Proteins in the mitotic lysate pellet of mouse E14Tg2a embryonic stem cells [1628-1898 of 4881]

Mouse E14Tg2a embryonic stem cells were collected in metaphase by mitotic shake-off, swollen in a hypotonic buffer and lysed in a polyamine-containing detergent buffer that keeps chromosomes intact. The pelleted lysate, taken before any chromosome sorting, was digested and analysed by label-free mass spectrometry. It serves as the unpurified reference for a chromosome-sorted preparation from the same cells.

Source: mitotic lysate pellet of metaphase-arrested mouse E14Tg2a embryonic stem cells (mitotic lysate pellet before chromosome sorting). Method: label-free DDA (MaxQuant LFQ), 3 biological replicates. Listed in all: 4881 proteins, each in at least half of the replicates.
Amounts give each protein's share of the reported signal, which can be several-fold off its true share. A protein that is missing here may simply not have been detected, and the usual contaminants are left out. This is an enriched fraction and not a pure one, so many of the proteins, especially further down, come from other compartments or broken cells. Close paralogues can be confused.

Gene name,Protein id,Description,Abundance (ppm),Found in
Plekhg3,Q4VAC9,Pleckstrin homology domain-containing family G member 3,59,3/3
Coro1b,Q9WUM3,Coronin-1B,59,3/3
Lgals1,P16045,Galectin-1,58,3/3
Mtatp8,P03930,ATP synthase F(0) complex subunit 8,58,3/3
Ptpn14,Q62130,Tyrosine-protein phosphatase non-receptor type 14,58,3/3
Sntb2,Q61235,Beta-2-syntrophin,58,3/3
Sympk,Q80X82,Symplekin,58,3/3
Znf219,Q6IQX8,Zinc finger protein 219,58,3/3
Zcchc8,Q9CYA6,Zinc finger CCHC domain-containing protein 8,58,3/3
Nufip1,Q9QXX8,FMR1-interacting protein NUFIP1,58,3/3
Emg1,O35130,Ribosomal RNA small subunit methyltransferase NEP1,58,3/3
Mocs3,A2BDX3,Adenylyltransferase and sulfurtransferase MOCS3,58,3/3
Pno1,Q9CPS7,RNA-binding protein PNO1,57,3/3
Cd9,P40240,CD9 antigen,57,3/3
Cbr1,P48758,Carbonyl reductase [NADPH] 1,57,3/3
Ssr4,Q62186,Translocon-associated protein subunit delta,57,3/3
Pfkm,P47857,"ATP-dependent 6-phosphofructokinase, muscle type",57,3/3
Mrps7,Q80X85,Small ribosomal subunit protein uS7m,57,3/3
Dbnl,Q62418,Drebrin-like protein,57,3/3
Snap23,O09044,Synaptosomal-associated protein 23,57,3/3
Thumpd3,P97770,tRNA (guanine(6)-N(2))-methyltransferase THUMP3,57,3/3
Eci1,P42125,"Enoyl-CoA delta isomerase 1, mitochondrial",57,3/3
Diaph1,O08808,Protein diaphanous homolog 1,57,3/3
Gtf2f1,Q3THK3,General transcription factor IIF subunit 1,57,3/3
Vps4b,P46467,Vacuolar protein sorting-associated protein 4B,57,3/3
Armc10,Q9D0L7,Armadillo repeat-containing protein 10,57,3/3
Dlg5,E9Q9R9,Disks large homolog 5,57,3/3
H3-3a/H3-5,P84244,Histone H3.3,57,3/3
Spc24,Q9D083,Kinetochore protein Spc24,57,3/3
Nup50,Q9JIH2,Nuclear pore complex protein Nup50,57,3/3
Mrps22,Q9CXW2,Small ribosomal subunit protein mS22,57,3/3
Dlg1,Q811D0,Disks large homolog 1,56,3/3
Cyb5a,P56395,Cytochrome b5,56,3/3
Rhot1,Q8BG51,Mitochondrial Rho GTPase 1,56,3/3
Scfd1,Q8BRF7,Sec1 family domain-containing protein 1,56,3/3
Prpf38b,Q80SY5,Pre-mRNA-splicing factor 38B,56,3/3
Sltm,Q8CH25,SAFB-like transcription modulator,56,3/3
Nxf1,Q99JX7,Nuclear RNA export factor 1,56,3/3
Npl,Q9DCJ9,N-acetylneuraminate lyase,56,3/3
Mrps9,Q9D7N3,Small ribosomal subunit protein uS9m,56,3/3
Usp28,Q5I043,Ubiquitin carboxyl-terminal hydrolase 28,56,3/3
Ranbp3,Q9CT10,Ran-binding protein 3,56,3/3
Ifitm3,Q9CQW9,Interferon-induced transmembrane protein 3,56,3/3
Mmut,P16332,"Methylmalonyl-CoA mutase, mitochondrial",56,3/3
Mettl16,Q9CQG2,RNA N(6)-adenosine-methyltransferase METTL16,56,3/3
Zmym2,Q9CU65,Zinc finger MYM-type protein 2,56,3/3
Ppp1r7,Q3UM45,Protein phosphatase 1 regulatory subunit 7,56,3/3
Stt3a,P46978,Dolichyl-diphosphooligosaccharide--protein glycosyltransferase subunit STT3A,56,3/3
Lmtk2,Q3TYD6,Serine/threonine-protein kinase LMTK2,55,3/3
Ccdc86,Q9JJ89,Coiled-coil domain-containing protein 86,55,3/3
Aldh7a1,Q9DBF1,Alpha-aminoadipic semialdehyde dehydrogenase,55,3/3
Pura,P42669,Transcriptional activator protein Pur-alpha,55,3/3
Timeless,Q9R1X4,Protein timeless homolog,55,3/3
Tyms,P07607,Thymidylate synthase,55,3/3
Pcnp,Q6P8I4,PEST proteolytic signal-containing nuclear protein,55,3/3
Lsm14a,Q8K2F8,Protein LSM14 homolog A,55,3/3
Plrg1,Q922V4,Pleiotropic regulator 1,55,3/3
Nup43,P59235,Nucleoporin Nup43,55,3/3
Osbpl8,B9EJ86,Oxysterol-binding protein-related protein 8,55,3/3
Utp11,Q9CZJ1,Probable U3 small nucleolar RNA-associated protein 11,55,3/3
Wdhd1,P59328,WD repeat and HMG-box DNA-binding protein 1,55,3/3
Gorasp2,Q99JX3,Golgi reassembly-stacking protein 2,55,3/3
Ndufa8,Q9DCJ5,NADH dehydrogenase [ubiquinone] 1 alpha subcomplex subunit 8,55,3/3
Serpinb6,Q60854,Serpin B6,55,3/3
Raver1,Q9CW46,Ribonucleoprotein PTB-binding 1,54,3/3
Eif4enif1,Q9EST3,Eukaryotic translation initiation factor 4E transporter,54,3/3
Hnrnph2,P70333,Heterogeneous nuclear ribonucleoprotein H2,54,3/3
Cd2ap,Q9JLQ0,CD2-associated protein,54,3/3
Sart3,Q9JLI8,"Spliceosome associated factor 3, U4/U6 recycling protein",54,3/3
Virma,A2AIV2,Protein virilizer homolog,54,3/3
Safb2,Q80YR5,Scaffold attachment factor B2,54,3/3
Gdf3,Q07104,Growth/differentiation factor 3,54,3/3
Zc3h11a,Q6NZF1,Zinc finger CCCH domain-containing protein 11A,54,3/3
Ppil1,Q9D0W5,Peptidyl-prolyl cis-trans isomerase-like 1,54,3/3
Clns1a,Q61189,Methylosome subunit pICln,54,3/3
Snrpg,P62309,Small nuclear ribonucleoprotein G,54,3/3
Ppie,Q9QZH3,Peptidyl-prolyl cis-trans isomerase E,54,3/3
Phf6,Q9D4J7,PHD finger protein 6,54,3/3
Elavl2/Elavl4,Q60899,ELAV-like protein 2,54,3/3
Ykt6,Q9CQW1,Synaptobrevin homolog YKT6,53,3/3
Strbp,Q91WM1,Spermatid perinuclear RNA-binding protein,53,3/3
Nrdc,Q8BHG1,Nardilysin,53,3/3
Pdcl3,Q8BVF2,Phosducin-like protein 3,53,3/3
Dohh,Q99LN9,Deoxyhypusine hydroxylase,53,3/3
Herc2,Q4U2R1,E3 ubiquitin-protein ligase HERC2,53,3/3
Wbp11,Q923D5,WW domain-binding protein 11,53,3/3
Rnf17,Q99MV7,RING finger protein 17,53,3/3
Stxbp2,Q64324,Syntaxin-binding protein 2,53,3/3
Mapre1,Q61166,Microtubule-associated protein RP/EB family member 1,53,3/3
Kri1,Q8VDQ9,Protein KRI1 homolog,53,3/3
Txndc17,Q9CQM5,Thioredoxin domain-containing protein 17,53,3/3
Mtch2,Q791V5,Mitochondrial carrier homolog 2,53,3/3
Agk,Q9ESW4,"Acylglycerol kinase, mitochondrial",53,3/3
Dcps,Q9DAR7,m7GpppX diphosphatase,53,3/3
Cops3,O88543,COP9 signalosome complex subunit 3,53,3/3
Parn,Q8VDG3,Poly(A)-specific ribonuclease PARN,53,3/3
Pfdn5,Q9WU28,Prefoldin subunit 5,53,3/3
Znf354c,Q571J5,Zinc finger protein 354C,52,3/3
Cstb,Q62426,Cystatin-B,52,3/3
Dnaaf5,B9EJR8,Dynein axonemal assembly factor 5,52,3/3
Eif2d,Q61211,Eukaryotic translation initiation factor 2D,52,3/3
Polr1a,O35134,DNA-directed RNA polymerase I subunit RPA1,52,3/3
Txn2,P97493,"Thioredoxin, mitochondrial",52,3/3
Lsr,Q99KG5,Lipolysis-stimulated lipoprotein receptor,52,3/3
Exosc4,Q921I9,Exosome complex component RRP41,52,3/3
Apmap,Q9D7N9,Adipocyte plasma membrane-associated protein,52,2/3
Prpsap2,Q8R574,Phosphoribosyl pyrophosphate synthase-associated protein 2,52,3/3
Psma4,Q9R1P0,Proteasome subunit alpha type-4,52,3/3
Smndc1,Q8BGT7,Survival of motor neuron-related-splicing factor 30,52,3/3
Rrp8,Q9DB85,Ribosomal RNA-processing protein 8,52,3/3
Atp6v0a1,Q9Z1G4,V-type proton ATPase 116 kDa subunit a 1,52,3/3
Bckdha,P50136,"2-oxoisovalerate dehydrogenase subunit alpha, mitochondrial",52,3/3
Dync1i2,O88487,Cytoplasmic dynein 1 intermediate chain 2,52,3/3
Slirp,Q9D8T7,"SRA stem-loop-interacting RNA-binding protein, mitochondrial",52,3/3
Ptpa,P58389,Serine/threonine-protein phosphatase 2A activator,52,3/3
Cep170b,Q80U49,Centrosomal protein of 170 kDa protein B,51,3/3
Orc5,Q9WUV0,Origin recognition complex subunit 5,51,3/3
Patl1,Q3TC46,Protein PAT1 homolog 1,51,3/3
Ube2m,P61082,NEDD8-conjugating enzyme Ubc12,51,3/3
Ticrr,Q8BQ33,Treslin,51,3/3
Dnajb12,Q9QYI4,DnaJ homolog subfamily B member 12,51,3/3
Zpr1,Q62384,Zinc finger protein ZPR1,51,3/3
Ascc3,E9PZJ8,Activating signal cointegrator 1 complex subunit 3,51,3/3
Trim6,Q8BGE7,Tripartite motif-containing protein 6,51,3/3
Msi2,Q920Q6,RNA-binding protein Musashi homolog 2,51,3/3
Nup54,Q8BTS4,Nuclear pore complex protein Nup54,51,3/3
Dus3l,Q91XI1,tRNA-dihydrouridine(47) synthase [NAD(P)(+)]-like,51,3/3
Pym1,Q8CHP5,Partner of Y14 and mago,51,3/3
Mpdu1,Q9R0Q9,Mannose-P-dolichol utilization defect 1 protein,51,3/3
Rsl24d1,Q99L28,Probable ribosome biogenesis protein RLP24,51,3/3
Bub1b,Q9Z1S0,Mitotic checkpoint serine/threonine-protein kinase BUB1 beta,51,3/3
Hsd17b10,O08756,3-hydroxyacyl-CoA dehydrogenase type-2,51,3/3
Mcm3ap,Q9WUU9,Germinal-center associated nuclear protein,51,3/3
Vac14,Q80WQ2,Protein VAC14 homolog,51,3/3
Mtx1,P47802,Metaxin-1,51,3/3
Arpc1a,Q9R0Q6,Actin-related protein 2/3 complex subunit 1A,51,3/3
Tma16,Q9CR02,Translation machinery-associated protein 16,51,3/3
Trim26,Q99PN3,Tripartite motif-containing protein 26,51,3/3
Dlst,Q9D2G2,"Dihydrolipoyllysine-residue succinyltransferase component of 2-oxoglutarate dehydrogenase complex, mitochondrial",51,3/3
Tbcb,Q9D1E6,Tubulin-folding cofactor B,51,3/3
Nav1,Q8CH77,Neuron navigator 1,51,3/3
Elac2,Q80Y81,Zinc phosphodiesterase ELAC protein 2,51,3/3
Lsm8,Q6ZWM4,U6 snRNA-associated Sm-like protein LSm8,50,3/3
Gpatch8,A2A6A1,G patch domain-containing protein 8,50,3/3
Kif18a,Q91WD7,Kinesin-like protein KIF18A,50,3/3
Bclaf3,A2AG58,BCLAF1 and THRAP3 family member 3,50,3/3
Pds5b,Q4VA53,Sister chromatid cohesion protein PDS5 homolog B,50,3/3
M6pr,P24668,Cation-dependent mannose-6-phosphate receptor,50,3/3
Ero1a,Q8R180,ERO1-like protein alpha,50,3/3
Ddah1,Q9CWS0,"N(G),N(G)-dimethylarginine dimethylaminohydrolase 1",50,3/3
Atxn2,O70305,Ataxin-2,50,3/3
Rab2a/Rab2b,P53994,Ras-related protein Rab-2A,50,3/3
Cope,O89079,Coatomer subunit epsilon,50,3/3
Mrps31,Q61733,Small ribosomal subunit protein mS31,50,3/3
Smarcb1,Q9Z0H3,SWI/SNF-related matrix-associated actin-dependent regulator of chromatin subfamily B member 1,50,3/3
Gabpa,Q00422,GA-binding protein alpha chain,50,3/3
Tmed10,Q9D1D4,Transmembrane emp24 domain-containing protein 10,50,3/3
Mrpl40,Q9Z2Q5,Large ribosomal subunit protein mL40,50,3/3
Ints1,Q6P4S8,Integrator complex subunit 1,50,3/3
Cmpk1,Q9DBP5,UMP-CMP kinase,50,3/3
Krt19,P19001,"Keratin, type I cytoskeletal 19",49,3/3
Bard1,O70445,BRCA1-associated RING domain protein 1,49,3/3
Opa1,P58281,"Dynamin-like GTPase OPA1, mitochondrial",49,3/3
Acat1,Q8QZT1,"Acetyl-CoA acetyltransferase, mitochondrial",49,3/3
Gemin2,Q9CQQ4,Gem-associated protein 2,49,3/3
Hectd1,Q69ZR2,E3 ubiquitin-protein ligase HECTD1,49,3/3
Znf598,Q80YR4,E3 ubiquitin-protein ligase ZNF598,49,3/3
Aars2,Q14CH7,"Alanine--tRNA ligase, mitochondrial",49,3/3
Znhit6,Q3UFB2,Box C/D snoRNA protein 1,49,3/3
Pnpla6,Q3TRM4,Patatin-like phospholipase domain-containing protein 6,49,3/3
Mtpn,P62774,Myotrophin,49,3/3
Nfrkb,Q6PIJ4,Nuclear factor related to kappa-B-binding protein,49,3/3
Psmb4,P99026,Proteasome subunit beta type-4,49,3/3
Hypk,Q9CR41,Huntingtin-interacting protein K,49,3/3
Hsd17b4,P51660,Peroxisomal multifunctional enzyme type 2,49,3/3
Cisd1,Q91WS0,CDGSH iron-sulfur domain-containing protein 1,49,3/3
Edc3,Q8K2D3,Enhancer of mRNA-decapping protein 3,49,3/3
Rbpj,P31266,Recombining binding protein suppressor of hairless,49,3/3
Ppa2,Q91VM9,"Inorganic pyrophosphatase 2, mitochondrial",49,3/3
G6pdx,Q00612,Glucose-6-phosphate 1-dehydrogenase X,49,3/3
Pphln1,Q8K2H1,Periphilin-1,48,3/3
Sgpl1,Q8R0X7,Sphingosine-1-phosphate lyase 1,48,3/3
Cdc73,Q8JZM7,Parafibromin,48,3/3
Tial1,P70318,Nucleolysin TIAR,48,3/3
Apobec3,Q99J72,DNA dC->dU-editing enzyme APOBEC-3,48,3/3
Txlna,Q6PAM1,Alpha-taxilin,48,3/3
Sbds,P70122,Ribosome maturation protein SBDS,48,3/3
Riok2,Q9CQS5,Serine/threonine-protein kinase RIO2,48,3/3
Scp2,P32020,Sterol carrier protein 2,48,3/3
Isyna1,Q9JHU9,Inositol-3-phosphate synthase 1,48,3/3
Atp1b3,P97370,Sodium/potassium-transporting ATPase subunit beta-3,48,3/3
Bola2,Q8BGS2,BolA-like protein 2,48,3/3
Mfap1b/Mfap1a,C0HKD9,Microfibrillar-associated protein 1B,48,3/3
Copz1,P61924,Coatomer subunit zeta-1,48,3/3
Kifc3,O35231,Kinesin-like protein KIFC3,48,3/3
Mt1,P02802,Metallothionein-1,48,3/3
Stk24,Q99KH8,Serine/threonine-protein kinase 24,48,3/3
Baz2a,Q91YE5,Bromodomain adjacent to zinc finger domain protein 2A,48,3/3
Wtap,Q9ER69,Pre-mRNA-splicing regulator WTAP,48,3/3
Dhx8,A2A4P0,ATP-dependent RNA helicase DHX8,48,3/3
Mri1,Q9CQT1,Methylthioribose-1-phosphate isomerase,48,3/3
Srfbp1,Q9CZ91,Serum response factor-binding protein 1,47,3/3
Lias,Q99M04,"Lipoyl synthase, mitochondrial",47,3/3
Gga2,Q6P5E6,ADP-ribosylation factor-binding protein GGA2,47,3/3
Tefm,Q5SSK3,"Transcription elongation factor, mitochondrial",47,3/3
Mark3,Q03141,MAP/microtubule affinity-regulating kinase 3,47,3/3
Cul2,Q9D4H8,Cullin-2,47,3/3
Arpc5l,Q9D898,Actin-related protein 2/3 complex subunit 5-like protein,47,3/3
Nudcd2,Q9CQ48,NudC domain-containing protein 2,47,3/3
Asph,Q8BSY0,Aspartyl/asparaginyl beta-hydroxylase,47,3/3
Eppk1,Q8R0W0,Epiplakin,47,3/3
Thumpd1,Q99J36,THUMP domain-containing protein 1,47,3/3
Cirbp,P60824,Cold-inducible RNA-binding protein,47,3/3
Nol7,Q9D7Z3,U3 small nucleolar RNA-associated protein NOL7,47,3/3
Phf5a,P83870,PHD finger-like domain-containing protein 5A,47,3/3
Actr5,Q80US4,Actin-related protein 5,47,3/3
Csnk2a2,O54833,Casein kinase II subunit alpha',47,3/3
Fabp3,P11404,"Fatty acid-binding protein, heart",47,3/3
Gnl1,P36916,Guanine nucleotide-binding protein-like 1,47,3/3
Znf207,Q9JMD0,BUB3-interacting and GLEBS motif-containing protein ZNF207,47,3/3
Dtymk,P97930,Thymidylate kinase,47,3/3
Ice1,E9Q286,Little elongation complex subunit 1,46,3/3
Psmb6,Q60692,Proteasome subunit beta type-6,46,3/3
Slc12a7,Q9WVL3,Solute carrier family 12 member 7,46,3/3
Cul5,Q9D5V5,Cullin-5,46,3/3
Oxsr1,Q6P9R2,Serine/threonine-protein kinase OSR1,46,3/3
Yars2,Q8BYL4,"Tyrosine--tRNA ligase, mitochondrial",46,3/3
Prune1,Q8BIW1,Exopolyphosphatase PRUNE1,46,3/3
Atp6v1g1,Q9CR51,V-type proton ATPase subunit G 1,46,3/3
Cox6a1,P43024,"Cytochrome c oxidase subunit 6A1, mitochondrial",46,3/3
Atl2,Q6PA06,Atlastin-2,46,3/3
Arpc5,Q9CPW4,Actin-related protein 2/3 complex subunit 5,46,3/3
Haus3,Q8QZX2,HAUS augmin-like complex subunit 3,46,3/3
Ddx41,Q91VN6,Probable ATP-dependent RNA helicase DDX41,46,3/3
Crkl,P47941,Crk-like protein,46,3/3
Larp4b,Q6A0A2,La-related protein 4B,46,3/3
Pacsin2,Q9WVE8,Protein kinase C and casein kinase substrate in neurons protein 2,46,3/3
Leo1,Q5XJE5,RNA polymerase-associated protein LEO1,45,3/3
Lrrfip2,Q91WK0,Leucine-rich repeat flightless-interacting protein 2,45,3/3
Naa40,Q8VE10,N-alpha-acetyltransferase 40,45,3/3
RtcA,Q9D7H3,RNA 3'-terminal phosphate cyclase,45,3/3
Ctnnbl1,Q9CWL8,Beta-catenin-like protein 1,45,3/3
Ubqln1,Q8R317,Ubiquilin-1,45,3/3
Prrc2b,Q7TPM1,Protein PRRC2B,45,3/3
Txndc12,Q9CQU0,Thioredoxin domain-containing protein 12,45,3/3
Pam16,Q9CQV1,Mitochondrial import inner membrane translocase subunit TIM16,45,3/3
Letm1,Q9Z2I0,Mitochondrial proton/calcium exchanger protein,45,3/3
Gclm,O09172,Glutamate--cysteine ligase regulatory subunit,45,3/3
Myg1,Q9JK81,MYG1 exonuclease,45,3/3
Apoe,P08226,Apolipoprotein E,45,3/3
Spr,Q64105,Sepiapterin reductase,45,3/3
Hmgn2,P09602,Non-histone chromosomal protein HMG-17,45,3/3
Ubxn7,Q6P5G6,UBX domain-containing protein 7,45,3/3
Mrpl10,Q3TBW2,Large ribosomal subunit protein uL10m,45,3/3
Napa,Q9DB05,Alpha-soluble NSF attachment protein,45,3/3
Cep152,A2AUM9,Centrosomal protein of 152 kDa,45,3/3
Sec61a1,P61620,Protein transport protein Sec61 subunit alpha isoform 1,45,3/3
Tomm40,Q9QYA2,Mitochondrial import receptor subunit TOM40 homolog,45,3/3
Pole,Q9WVF7,DNA polymerase epsilon catalytic subunit A,45,3/3
Top3b,Q9Z321,DNA topoisomerase 3-beta-1,45,3/3
Snrnp40,Q6PE01,U5 small nuclear ribonucleoprotein 40 kDa protein,45,3/3
Bckdhb,Q6P3A8,"2-oxoisovalerate dehydrogenase subunit beta, mitochondrial",44,3/3
Scaf8,Q6DID3,SR-related and CTD-associated factor 8,44,3/3
Prpf38a,Q4FK66,Pre-mRNA-splicing factor 38A,44,3/3
Ccdc6,D3YZP9,Coiled-coil domain-containing protein 6,44,3/3
Rpap1,Q80TE0,RNA polymerase II-associated protein 1,44,3/3
Pipox,Q9D826,Peroxisomal sarcosine oxidase,44,3/3
Pbrm1,Q8BSQ9,Protein polybromo-1,44,3/3
Zwint,Q9CQU5,Outer kinetochore KNL1 complex subunit ZWINT,44,3/3
Ptk7,Q8BKG3,Inactive tyrosine-protein kinase 7,44,3/3
Coa7,Q921H9,Cytochrome c oxidase assembly factor 7,44,3/3